PIL1, Sphingolipid long chain base-responsive protein PIL1 in Saccharomyces cerevisiae

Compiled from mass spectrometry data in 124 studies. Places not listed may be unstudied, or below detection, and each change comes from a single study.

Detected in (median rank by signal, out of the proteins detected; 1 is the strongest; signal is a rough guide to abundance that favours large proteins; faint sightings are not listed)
* meiotic cells	rank 46 of 2600 (1 study)
* colonies	rank 110 of 2500 (1 study)
* cultured cells	rank 170 of 2800 (97 studies, middle half 130 to 240)
* yeast bread (Triticum aestivum with Saccharomyces cerevisiae)	rank 220 of 1400 (1 study)

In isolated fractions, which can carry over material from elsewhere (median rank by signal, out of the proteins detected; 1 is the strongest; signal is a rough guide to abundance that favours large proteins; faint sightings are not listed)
* cultured cells, mitochondria	rank 68 of 2600 (5 studies, 14 to 100)
* cultured cells, 1,000 g pellet	rank 84 of 3900 (1 study)
* cultured cells, 3,000 g pellet	rank 86 of 3900 (1 study)
* cultured cells, 6,000 g pellet	rank 110 of 4000 (1 study)
* cultured cells, pellet fraction (high molecular weight complexes)	rank 54 of 830 (1 study)
* cultured cells, 12,000 g pellet	rank 140 of 3600 (1 study)
* cultured cells, insoluble fraction	rank 140 of 3000 (2 studies, 120 to 160)
* cultured cells, chromatin	rank 210 of 4300 (2 studies, 150 to 270)
* cultured cells, vacuoles	rank 140 of 1600 (4 studies, 71 to 190)
* cultured cells, nucleus	rank 200 of 3400 (2 studies, 74 to 330)
* cultured cells, soluble fraction	rank 170 of 2200 (4 studies, 97 to 360)
* cultured cells, crude membranes	rank 220 of 3500 (1 study)
* cultured cells, vacuolar membrane	rank 200 of 2600 (1 study)
* cultured cells, 24,000 g pellet	rank 340 of 3400 (1 study)
* cultured cells, ER membranes, Rtn1 immunoisolation	rank 260 of 1600 (1 study)
* cultured cells, size-exclusion fraction 5 (high molecular weight)	rank 160 of 610 (1 study)
* cultured cells, ribosomes	rank 410 of 1900 (1 study)
* cultured cells, carbonate-washed membranes	rank 510 of 2900 (1 study)
* cultured cells, cytosol	rank 620 of 2600 (1 study)

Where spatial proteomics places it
* plasma membrane (UniProt gives lipid droplet)	yeast cells
* endoplasmic reticulum (UniProt gives lipid droplet)	yeast cells

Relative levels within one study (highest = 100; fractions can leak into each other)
* fractions of cultured cells: ER membranes, Rtn1 immunoisolation 100, crude membranes 52, whole 44, carbonate-washed membranes 32
* fractions of cultured cells: 100 kDa filter retentate 100, 50 kDa filter retentate 11, 30 kDa filter retentate 9
* fractions of cultured cells: 1,000 g pellet 100, 3,000 g pellet 81, 6,000 g pellet 55, 12,000 g pellet 30, down to 78,000 g pellet 2

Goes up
* Saccharomyces cerevisiae chemostat cultures at dilution rate 0.2 per hour; nitrogen limitation (C/N 30) vs carbon limitation: 1.6× (n=2)
* Saccharomyces cerevisiae chemostat cultures at dilution rate 0.2 per hour; nitrogen limitation (C/N 50) vs carbon limitation: 1.9× (n=2)
* Saccharomyces cerevisiae chemostat cultures at dilution rate 0.2 per hour; nitrogen limitation (C/N 115) vs carbon limitation: 2.5× (n=2)
* Saccharomyces cerevisiae cells; 42 °C for 60 min vs 25 °C, wild type: 1.8× (n=3)
* Saccharomyces cerevisiae anchor-away strain cells; 42 °C for 30 min vs 25 °C, control strain: 1.5× (n=3)
* Saccharomyces cerevisiae anchor-away strain cells; 42 °C for 30 min vs 25 °C, Hsf1-depleted Msn2/4-deleted cells: 1.6× (n=3)
* diploid SK1 budding yeast cells; 5 h vs 0 h in sporulation medium: 1.6× (n=3)
* diploid SK1 budding yeast cells; 10 h vs 0 h in sporulation medium: 1.9× (n=3)

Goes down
* Saccharomyces cerevisiae yeast cells in beer fermentation; 24 h vs start of fermentation: 1.7× (n=2)
* soluble fraction of Saccharomyces cerevisiae cultures; 46 °C for 30 min vs 25 °C: 2.1× (n=3)
* Saccharomyces cerevisiae bioethanol strain Ethanol Red grown in anaerobic glucose-limited chemostats; 12 °C vs 30 °C: 2.1× (n=3)
* mitochondria isolated from Saccharomyces cerevisiae YPH499 cells; 37 °C vs 23 °C in wild type: 2.1× (n=4)

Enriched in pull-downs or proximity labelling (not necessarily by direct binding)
* Xrn1-TAP affinity purifications from Saccharomyces cerevisiae (BY4741 background) vs total cell extracts of Saccharomyces cerevisiae Xrn1-TAP strain (BY4741 background); Xrn1-TAP eluate vs total cell extract, post-diauxic shift: 22× (n=3)
* streptavidin pull-downs of biotinylated proteins from isolated mitochondria of Saccharomyces cerevisiae; intermembrane space APEX vs no APEX, wild type: 3.9× (n=4)

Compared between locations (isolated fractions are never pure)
* high-speed sedimentation fractions of cross-linked lysate of Saccharomyces cerevisiae cells expressing Myc-tagged Tpk3; pellet vs supernatant fraction, unstressed: 8.1× higher (n=3)
* Saccharomyces cerevisiae cells expressing Rtn1 bait grown in SCD complete medium; Rtn1-isolated ER membranes vs whole cell lysate: 2.8× lower (n=3)

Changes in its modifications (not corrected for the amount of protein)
* S16 phosphorylation (P53252): Saccharomyces cerevisiae cells grown in SD medium; heat shock vs exponential growth, both untreated: quantified only in exponential untreated (n=3)
* S16 phosphorylation (P53252): Saccharomyces cerevisiae wild-type cells grown in synthetic dextrose complete medium; nitrogen starvation vs exponential growth, wild type: 1.5× higher (n=6)
* S230 phosphorylation (P53252): Saccharomyces cerevisiae BY4741 cells; starvation vs exponential growth: 8.5× higher (n=2)
* S41 phosphorylation (P53252): Saccharomyces cerevisiae cells grown in synthetic dextrose complete medium; rapamycin for 1 h vs untreated, in npr1 deletion cells: 1.7× higher (n=3)
* S41 phosphorylation (P53252): Saccharomyces cerevisiae cells grown in SD medium; 8 days of starvation vs exponential growth, both untreated: 22× higher (n=3)
* S41 phosphorylation (P53252): Saccharomyces cerevisiae cells grown in SD medium; heat shock vs exponential growth, both untreated: 2.7× higher (n=3)
* S41 phosphorylation (P53252): Saccharomyces cerevisiae BY4741 cells; starvation vs exponential growth: 4.6× higher (n=2)
* S45 phosphorylation (P53252): Saccharomyces cerevisiae cells grown in SD medium; 8 days of starvation vs exponential growth, both untreated: 1.7× lower (n=3)
* S45 phosphorylation (P53252): Saccharomyces cerevisiae BY4741 cells; starvation vs exponential growth: 2.1× higher (n=2)
* S6 phosphorylation (P53252): Saccharomyces cerevisiae wild-type cells grown in synthetic dextrose complete medium; nitrogen starvation vs exponential growth, wild type: 1.8× higher (n=6)
* T14 phosphorylation (P53252): Saccharomyces cerevisiae cells grown in SD medium; 8 days of starvation vs exponential growth, both untreated: 3.2× higher (n=3)
* T14 phosphorylation (P53252): Saccharomyces cerevisiae wild-type cells grown in synthetic dextrose complete medium; nitrogen starvation vs exponential growth, wild type: 2.2× lower (n=6)
* T233 phosphorylation (P53252): Saccharomyces cerevisiae cells grown in synthetic dextrose complete medium; rim15 deletion vs wild type, both treated with rapamycin for 1 h: 2.1× higher (n=3)